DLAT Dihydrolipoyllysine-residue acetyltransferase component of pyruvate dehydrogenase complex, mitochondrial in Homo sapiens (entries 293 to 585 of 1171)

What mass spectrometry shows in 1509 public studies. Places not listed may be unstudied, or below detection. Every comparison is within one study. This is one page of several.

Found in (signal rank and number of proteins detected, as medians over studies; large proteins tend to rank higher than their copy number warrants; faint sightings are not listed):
* RMG-1 cells — rank 550 of 2500 (1 study)
* Expi293F cells — rank 640 of 3400 (1 study)
* OMM2.3 cells — rank 630 of 3300 (1 study)
* jejunal enterocytes — rank 860 of 6200 (1 study)
* T-REx-293 cells — rank 920 of 7100 (2 studies, 880 to 970)
* H1299 cells — rank 940 of 7300 (3 studies, 610 to 1700)
* synovial membrane — rank 920 of 7000 (1 study)
* HCT116 cells — rank 790 of 5100 (34 studies, middle half 640 to 950)
* SW620 cells — rank 780 of 5000 (6 studies, 500 to 960)
* HEK293T cells — rank 790 of 5100 (48 studies, middle half 620 to 900)
* SGBS preadipocytes — rank 560 of 2600 (1 study)
* fibroblasts (Homo sapiens with Human betaherpesvirus 5) — rank 920 of 6900 (1 study)
* placenta barrier model — rank 930 of 7000 (1 study)
* KARPAS-45 cells — rank 640 of 3400 (1 study)
* CD4+ T cells — rank 800 of 5200 (4 studies, 430 to 910)
* HEK293T cells (Homo sapiens with Severe acute respiratory syndrome coronavirus 2) — rank 810 of 5200 (1 study)
* diffuse intrinsic pontine glioma cells — rank 580 of 2600 (1 study)
* MIA PaCa-2 cells — rank 810 of 5100 (13 studies, middle half 650 to 900)
* SUM159PT cells — rank 840 of 5500 (5 studies, 520 to 1200)
* SCC-25 cells — rank 640 of 3300 (1 study)
* SW480 cells — rank 910 of 6500 (9 studies, middle half 830 to 940)
* iPSC-derived macrophages — rank 760 of 4500 (4 studies, 550 to 1300)
* luminal progenitor cells — rank 870 of 5800 (1 study)
* LOUCY cells — rank 690 of 3600 (1 study)
* Kasumi-1 cells — rank 760 of 4500 (3 studies, 520 to 940)
* mobilized peripheral blood CD34+ cells — rank 1000 of 8300 (1 study)
* KM12 cells — rank 840 of 5500 (2 studies, 510 to 1200)
* U251 cells — rank 840 of 5400 (3 studies, 380 to 970)
* OVSAHO cells — rank 800 of 5000 (1 study)
* vertebra — rank 870 of 5700 (1 study)
* pancreatic islets — rank 780 of 4700 (3 studies, 620 to 1100)
* iPSC-derived midbrain dopaminergic neurons — rank 950 of 6800 (2 studies, 850 to 1000)
* Burkitt lymphoma tumor — rank 800 of 4900 (1 study)
* iPSC-derived podocytes — rank 670 of 3400 (1 study)
* pancreas — rank 780 of 4500 (5 studies, 510 to 880)
* exocrine pancreas — rank 880 of 5800 (2 studies, 540 to 1200)
* ovarian tumor — rank 990 of 7300 (3 studies, 690 to 1100)
* leukemic stem/progenitor cells — rank 1000 of 7800 (1 study)
* CD8+ CAR-T cells — rank 930 of 6400 (1 study)
* skull bone marrow — rank 770 of 4300 (1 study)
* C1R cells — rank 550 of 2200 (1 study)
* DKFZ-BT40 cells — rank 880 of 5600 (1 study)
* SK-N-SH cells — rank 680 of 3300 (1 study)
* bone marrow leukemic blasts — rank 550 of 2200 (1 study)
* prostate — rank 590 of 2500 (3 studies, 540 to 790)
* iPSC-derived microglia — rank 820 of 4800 (4 studies, 680 to 1100)
* MDA-MB-231 cells — rank 800 of 4500 (37 studies, middle half 580 to 930)
* esophagus — rank 810 of 4600 (4 studies, 680 to 1500)
* LS174T cells — rank 820 of 4700 (2 studies, 670 to 980)
* intestinal organoid monolayers (Homo sapiens with microbial community) — rank 950 of 6300 (1 study)
* Huh1 cells — rank 920 of 5900 (2 studies, 830 to 1000)
* 1BR3-hTERT cells — rank 1000 of 7400 (1 study)
* OPM-2 cells — rank 1100 of 8100 (1 study)
* 1411H cells — rank 550 of 2100 (1 study)
* naive B cells — rank 690 of 3300 (2 studies, 330 to 1100)
* AsPC-1 cells — rank 760 of 4000 (3 studies, 500 to 840)
* SH-SY5Y cells — rank 1000 of 7100 (15 studies, middle half 950 to 1300)
* brain microvascular endothelial cells — rank 840 of 4900 (5 studies, 690 to 1400)
* low-grade serous ovarian carcinoma cell lines — rank 900 of 5500 (1 study)
* Mono-Mac-6 cells — rank 940 of 6000 (1 study)
* SCaBER cells — rank 890 of 5400 (1 study)
* HPB-ALL cells — rank 690 of 3200 (1 study)
* NCI-H1975 cells — rank 910 of 5500 (2 studies, 900 to 910)
* HCC1937 cells — rank 780 of 4100 (1 study)
* JHOC-5 cells — rank 1000 of 6900 (2 studies, 820 to 1200)
* MAST109 cells — rank 1200 of 8700 (1 study)
* glioblastoma — rank 720 of 3400 (8 studies, middle half 560 to 770)
* NCI-H1568 cells — rank 1000 of 7200 (1 study)
* MM.1S cells — rank 930 of 5600 (8 studies, middle half 680 to 1100)
* MCF7 and T47D cells — rank 1100 of 7400 (1 study)
* iPSC-derived cortical neurons — rank 910 of 5500 (2 studies, 530 to 1300)
* IMR-32 cells — rank 700 of 3200 (1 study)
* SW1710 cells — rank 620 of 2500 (1 study)
* Jurkat cells — rank 980 of 6200 (17 studies, middle half 890 to 1300)
* OCI-AML5 cells — rank 960 of 5900 (1 study)
* HT-29 cells — rank 1100 of 7100 (6 studies, 920 to 1900)
* GAMG cells — rank 1000 of 7000 (2 studies, 860 to 1200)
* testis — rank 780 of 3900 (2 studies, 760 to 800)
* pancreatic β-like cell spheroids — rank 610 of 2400 (1 study)
* air-liquid interface bronchial epithelial cultures (Homo sapiens with Rhinovirus C) — rank 550 of 1900 (1 study)
* SCC13 cells — rank 830 of 4400 (1 study)
* A549-ACE2 cells — rank 950 of 5700 (3 studies, 830 to 1900)
* nasal epithelium ALI culture (Homo sapiens with Severe acute respiratory syndrome coronavirus 2) — rank 830 of 4300 (1 study)
* hepatic stellate cells — rank 1000 of 6400 (1 study)
* 143B cells — rank 850 of 4500 (1 study)
* naive T cells — rank 930 of 5400 (1 study)
* Mast97 cells — rank 1200 of 8700 (1 study)
* astrocytes — rank 800 of 4000 (3 studies, 670 to 1000)
* Ewing sarcoma xenograft tumors (Homo sapiens with Mus musculus) — rank 950 of 5600 (1 study)
* H4 cells — rank 910 of 5100 (1 study)
* hepatocyte spheroids — rank 720 of 3200 (3 studies, 700 to 850)
* SET-2 cells — rank 980 of 5900 (1 study)
* PNT1A cells — rank 920 of 5300 (1 study)
* CD3+ T cells — rank 710 of 3100 (1 study)
* HFFF-TERT fibroblasts (Homo sapiens with human cytomegalovirus) — rank 970 of 5800 (1 study)
* Calu-3 cells (Homo sapiens with Severe acute respiratory syndrome coronavirus 2) — rank 1100 of 7400 (4 studies, 830 to 1300)
* memory T cells — rank 950 of 5500 (1 study)
* HUVEC-CS cells — rank 990 of 5900 (1 study)
* AML cells — rank 980 of 5800 (4 studies, 610 to 1300)
* WM-266-4 cells — rank 640 of 2500 (1 study)
* nasal epithelium ALI culture — rank 840 of 4300 (1 study)
* CuFi-5 cells — rank 780 of 3700 (1 study)
* 451Lu cells — rank 810 of 4000 (1 study)
* RCC4 cells — rank 1000 of 6300 (1 study)
* ML-2 cells — rank 990 of 5800 (1 study)
* MV4-11 cells — rank 1000 of 6300 (6 studies, 730 to 1500)
* SK-N-SH cells (Homo sapiens with West Nile virus) — rank 740 of 3200 (1 study)
* Ewing sarcoma cells — rank 1100 of 7300 (1 study)
* AGS cells — rank 950 of 5300 (3 studies, 840 to 1400)
* lymphoblastoid cells — rank 790 of 3600 (2 studies, 750 to 830)
* mammary epithelial and breast cancer cell lines — rank 860 of 4300 (1 study)
* OECM-1 cells — rank 1100 of 6700 (1 study)
* BJ fibroblasts — rank 660 of 2500 (1 study)
* SK-N-SH cells (Homo sapiens with Japanese encephalitis virus) — rank 750 of 3200 (1 study)
* SKM-1 cells — rank 1000 of 6000 (1 study)
* PEER cells — rank 770 of 3400 (1 study)
* THP-1 cells — rank 920 of 4800 (17 studies, middle half 720 to 1100)
* anterior lens capsule — rank 980 of 5500 (1 study)
* lentoid bodies — rank 1200 of 8700 (1 study)
* 1321N1 cells — rank 1400 of 11000 (1 study)
* mesangial cells — rank 1100 of 6800 (1 study)
* lymphoma cell lines — rank 1300 of 9100 (1 study)
* A549-ACE2 cells (Homo sapiens with Severe acute respiratory syndrome coronavirus 2) — rank 1000 of 5700 (3 studies, 840 to 2100)
* CD4+ CAR-T cells — rank 950 of 5100 (1 study)
* OV81.2 cells — rank 1100 of 7200 (1 study)
* pleura — rank 1000 of 5500 (1 study)
* midbrain organoids — rank 890 of 4400 (2 studies, 820 to 950)
* skin mast cells — rank 720 of 2900 (1 study)
* OVCAR-3 cells — rank 1200 of 7300 (3 studies, 1000 to 1500)
* SiHa cells (Homo sapiens with Human papillomavirus type 16) — rank 840 of 3900 (1 study)
* H4 neuroglioma cells — rank 790 of 3500 (1 study)
* B cells — rank 730 of 2900 (3 studies, 270 to 2000)
* MOLM-13 cells — rank 940 of 4800 (4 studies, 400 to 1100)
* SK-MEL-147 cells — rank 1200 of 8000 (1 study)
* neuroepithelial stem cells — rank 770 of 3200 (1 study)
* SIG-M5 cells — rank 1000 of 5800 (1 study)
* HK-2 cells (Homo sapiens with Severe acute respiratory syndrome coronavirus 2) — rank 900 of 4300 (1 study)
* RERF-LC-KJ cells — rank 780 of 3300 (1 study)
* NT2 cells — rank 1100 of 6100 (2 studies, 820 to 1300)
* HK-2 cells — rank 930 of 4600 (2 studies)
* SK-MEL-28 cells — rank 1100 of 7000 (2 studies, 840 to 1400)
* H292 cells — rank 560 of 1700 (1 study)
* primary hepatocytes — rank 960 of 4900 (3 studies, 960 to 1100)
* glioblastoma stem cells — rank 740 of 2900 (2 studies, 490 to 990)
* endometrium — rank 860 of 4000 (1 study)
* HaCaT cells (Homo sapiens with Human alphaherpesvirus 1) — rank 1000 of 5800 (1 study)
* bone marrow mesenchymal stromal cells — rank 960 of 4800 (2 studies, 950 to 960)
* conventional CD4+ T cells — rank 750 of 3000 (1 study)
* skin organoid epidermis — rank 1200 of 7100 (1 study)
* MDA-MB-436 cells — rank 560 of 1600 (1 study)
* NCI-H838 cells — rank 770 of 3100 (1 study)
* visceral adipose tissue — rank 660 of 2300 (3 studies, 620 to 1200)
* SK-MEL-2 cells — rank 1100 of 6600 (1 study)
* neuroblastoma cells — rank 550 of 1600 (3 studies, 520 to 770)
* ovarian clear cell carcinoma cells — rank 1100 of 6100 (1 study)
* colorectal tumor — rank 880 of 4000 (5 studies, 720 to 1000)
* MRC-5 cells (Homo sapiens with Simian adenovirus Y25 with Severe acute respiratory syndrome coronavirus 2) — rank 1100 of 5900 (1 study)
* thyroid — rank 610 of 1900 (3 studies, 320 to 650)
* regulatory T cells — rank 770 of 3100 (1 study)
* N/TERT keratinocytes — rank 950 of 4700 (1 study)
* HSMM-C3 cells — rank 890 of 4100 (1 study)
* CCRF-CEM cells — rank 840 of 3600 (1 study)
* hematopoietic stem cells — rank 820 of 3500 (1 study)
* HUVEC — rank 1100 of 6000 (7 studies, 700 to 1800)
* liver sinusoidal endothelial cells — rank 1200 of 6800 (1 study)
* fibroblasts (Homo sapiens with human cytomegalovirus) — rank 1100 of 6600 (1 study)
* U1 cells (Homo sapiens with Human immunodeficiency virus 1) — rank 1100 of 6400 (1 study)
* mature monocyte-derived dendritic cells — rank 860 of 3800 (1 study)
* Capan-2 cells — rank 690 of 2400 (3 studies, 340 to 790)
* bone marrow — rank 870 of 3800 (2 studies, 640 to 1100)
* CD34+ hematopoietic stem/progenitor cells — rank 1200 of 7000 (1 study)
* high-grade glioma — rank 830 of 3500 (2 studies, 760 to 890)
* T-ALL cells — rank 970 of 4800 (2 studies, 730 to 1200)
* UMRC-2 cells — rank 690 of 2400 (1 study)
* SK-N-BE(2)-C cells — rank 970 of 4700 (1 study)
* lung — rank 800 of 3200 (10 studies, middle half 650 to 970)
* THP-1 macrophages — rank 980 of 4800 (9 studies, middle half 520 to 1200)
* Hs 578T cells — rank 1100 of 5600 (2 studies, 420 to 1700)
* fibroblasts — rank 1100 of 5700 (6 studies, 720 to 2300)
* adipose tissue mast cells — rank 770 of 3000 (1 study)
* MRC-5 cells — rank 1100 of 5900 (1 study)
* mature monocyte-derived dendritic cells (Homo sapiens with human herpesvirus 1) — rank 880 of 3800 (1 study)
* A375 cells — rank 1100 of 5800 (15 studies, middle half 790 to 1200)
* hepatocytes — rank 850 of 3500 (7 studies, 600 to 1500)
* SD-1 cells — rank 1100 of 5700 (1 study)
* skin fibroblasts — rank 910 of 4100 (9 studies, middle half 790 to 1300)
* A549 cells (Homo sapiens with Simian adenovirus Y25 with Severe acute respiratory syndrome coronavirus 2) — rank 1100 of 6400 (1 study)
* HEK293A cells — rank 950 of 4400 (1 study)
* TEX cells — rank 1200 of 6800 (1 study)
* cancer-associated fibroblasts — rank 1200 of 6700 (2 studies, 1100 to 1200)
* PL-21 cells — rank 1100 of 5700 (1 study)
* tumor-associated macrophages — rank 990 of 4700 (2 studies, 510 to 1500)
* lung tumor — rank 1000 of 4700 (5 studies, 580 to 1100)
* neural progenitor cells — rank 1200 of 6500 (4 studies, 920 to 2100)
* skeletal muscle myotubes — rank 850 of 3400 (2 studies, 700 to 1000)
* CD34+ bone marrow cells — rank 930 of 4100 (1 study)
* EGI-1 cells — rank 1100 of 5800 (1 study)
* monocyte-derived mature dendritic cells — rank 910 of 3900 (1 study)
* low-grade serous ovarian cancer cells — rank 850 of 3400 (1 study)
* ALL-SIL cells — rank 840 of 3300 (1 study)
* KCNR cells — rank 1400 of 8700 (1 study)
* TIG-3 cells — rank 1200 of 6700 (1 study)
* triple-negative breast cancer cells — rank 700 of 2300 (1 study)
* U937 cells — rank 1100 of 5400 (6 studies, 790 to 1700)
* IMR-90 cells — rank 1300 of 7500 (1 study)
* T cells — rank 910 of 3700 (7 studies, 380 to 1900)
* skin-derived mast cells — rank 950 of 4100 (1 study)
* HFF-1 cells (Homo sapiens with Human betaherpesvirus 5) — rank 1100 of 5100 (1 study)
* liver — rank 1000 of 4700 (21 studies, middle half 820 to 1300)
* nasal mucosa — rank 940 of 4000 (1 study)
* iPSC-derived cardiomyocyte differentiation culture — rank 980 of 4400 (1 study)
* epithelial cells — rank 800 of 2900 (1 study)
* A549 cells (Homo sapiens with Human adenovirus C serotype 5) — rank 1100 of 5600 (1 study)
* alveolar type 2 epithelial cells — rank 760 of 2600 (1 study)
* P12-ICHIKAWA cells — rank 870 of 3300 (1 study)
* endothelial cells — rank 780 of 2700 (2 studies, 530 to 1000)
* white matter — rank 670 of 2000 (6 studies, 300 to 1200)
* breast tumor — rank 1000 of 4400 (6 studies, 570 to 1600)
* glioma stem cells — rank 1300 of 7000 (3 studies, 700 to 1500)
* honeycomb cyst airway — rank 910 of 3500 (1 study)
* cervical squamous cell carcinoma cells — rank 1200 of 6300 (1 study)
* LNCaP AI cells — rank 1300 of 6700 (1 study)
* brainstem organoids — rank 840 of 3000 (1 study)
* HSC-6 cells — rank 880 of 3200 (1 study)
* iPS cells — rank 890 of 3400 (5 studies, 560 to 1600)
* appendix — rank 690 of 2000 (1 study)
* distal colon — rank 610 of 1600 (1 study)
* MDA-MB-435 cells — rank 700 of 2000 (1 study)
* A549 cells — rank 1200 of 6200 (29 studies, middle half 980 to 1500)
* MOLT-16 cells — rank 900 of 3400 (1 study)
* BT-474 cells — rank 1200 of 5800 (4 studies, 410 to 1300)
* hTERT RPE-1 cells — rank 1300 of 7100 (3 studies, 950 to 2800)
* BEAS-2B cells — rank 1100 of 5100 (2 studies, 740 to 1500)
* CD8+ T cells — rank 800 of 2600 (3 studies, 380 to 1100)
* UT-7 cells — rank 1200 of 5900 (1 study)
* hESC-derived organoids — rank 1300 of 7200 (1 study)
* urinary bladder — rank 1100 of 4600 (1 study)
* SEM cells — rank 1400 of 8100 (1 study)
* Ramos cells — rank 1000 of 4500 (5 studies, 520 to 1900)
* monocyte-derived mature dendritic cells (Homo sapiens with Human alphaherpesvirus 1) — rank 980 of 3900 (1 study)
* limbal epithelial stem cells — rank 1000 of 4100 (1 study)
* lung airway cells — rank 600 of 1500 (1 study)
* kidney endothelial cells — rank 1400 of 8500 (1 study)
* brain endothelial cells — rank 1500 of 8500 (1 study)
* bone marrow mesenchymal stem cells — rank 1000 of 4000 (3 studies, 860 to 1100)
* lung endothelial cells — rank 1500 of 8500 (1 study)
* HEK293T cells (Homo sapiens with Human immunodeficiency virus 2) — rank 450 of 810 (1 study)
* ARPE-19 cells — rank 1300 of 6600 (2 studies, 960 to 1600)
* umbilical vein endothelial cells — rank 1000 of 4100 (6 studies, 750 to 1800)
* proximal colon — rank 630 of 1600 (1 study)
* placenta — rank 640 of 1600 (3 studies, 390 to 750)
* ascending colon — rank 760 of 2300 (1 study)
* renal proximal tubular epithelial cells — rank 1400 of 7500 (1 study)
* cerebral organoids — rank 1200 of 5400 (9 studies, middle half 650 to 1700)
* microglia — rank 1400 of 7200 (1 study)
* LNCaP-abl cells — rank 690 of 1900 (1 study)
* renal proximal tubular epithelial cells (Homo sapiens with BK polyomavirus) — rank 1400 of 7500 (1 study)
* MelJuSo cells — rank 1100 of 5000 (2 studies, 980 to 1300)
* small airway — rank 830 of 2600 (1 study)
* HT-1080 cells — rank 1100 of 5000 (5 studies, 610 to 1800)
* aortic endothelial cells — rank 1300 of 6100 (2 studies, 880 to 1700)
* Hs 766T cells — rank 800 of 2400 (2 studies, 730 to 860)
* HPNE cells — rank 1100 of 4900 (1 study)
* endothelial colony forming cells — rank 1500 of 8300 (1 study)
* HCT-15 cells — rank 1300 of 5900 (2 studies, 1200 to 1300)
* monocyte-derived mature dendritic cells (Homo sapiens with Human alphaherpesvirus 2) — rank 1000 of 3900 (1 study)
* SUP-T1 cells — rank 850 of 2700 (2 studies, 610 to 1100)
* HSB-2 cells — rank 950 of 3300 (1 study)
* iPSC-derived myoblasts — rank 1200 of 5700 (1 study)
* ES-2 cells — rank 1100 of 4800 (1 study)
* HFFF2 cells (Homo sapiens with Human betaherpesvirus 5) — rank 1400 of 6800 (1 study)
* brain parenchyma — rank 400 of 570 (1 study)
* LPS141 cells — rank 1400 of 6600 (1 study)
* SUIT-2 cells — rank 800 of 2300 (2 studies, 770 to 820)
* UPMD2 cells — rank 940 of 3200 (1 study)
* epidermis — rank 760 of 2100 (4 studies, 390 to 1100)
* kidney tubular epithelial cells — rank 1600 of 9200 (1 study)
* QBI-293 cells — rank 1400 of 7000 (1 study)
* melanoma — rank 1400 of 7300 (3 studies, 950 to 2400)
* MKN45 cells — rank 830 of 2400 (1 study)
* HaCaT cells — rank 960 of 3200 (8 studies, middle half 870 to 1000)
* CD8+ T cell clones — rank 900 of 2800 (1 study)
* monocyte-derived macrophages — rank 1100 of 3900 (10 studies, middle half 860 to 1300)
* EBC-1 cells — rank 1200 of 5000 (2 studies, 1100 to 1300)
* dermal fibroblasts — rank 1200 of 5300 (10 studies, middle half 1100 to 1500)
* mammary xenograft tumor (Homo sapiens with Mus musculus) — rank 1500 of 8100 (1 study)
* MDA-MB-415 cells — rank 1100 of 4000 (1 study)
* cortical plate — rank 870 of 2600 (1 study)
* A549 cells (Homo sapiens with Influenza A virus) — rank 1400 of 7100 (4 studies, 1300 to 1700)
* Patu-T cells — rank 900 of 2800 (1 study)
* terminal ileum — rank 670 of 1500 (1 study)
* H460 cells — rank 1200 of 4800 (2 studies, 730 to 1600)
* dental pulp stem cells — rank 1100 of 4400 (1 study)